**A0A4X1VV11 (Fibronectin type III domain-containing protein 1) in Sus scrofa**

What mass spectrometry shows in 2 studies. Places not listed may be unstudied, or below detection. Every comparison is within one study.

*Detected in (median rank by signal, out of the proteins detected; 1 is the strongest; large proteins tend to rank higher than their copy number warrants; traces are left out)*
- artery — no. 750 of 2100 (1 study)
- pituitary gland — no. 2400 of 6400 (1 study)

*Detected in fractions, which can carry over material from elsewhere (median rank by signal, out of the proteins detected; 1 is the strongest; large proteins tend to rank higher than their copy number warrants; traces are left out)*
- artery, decellularized extracellular matrix — no. 330 of 2400 (1 study)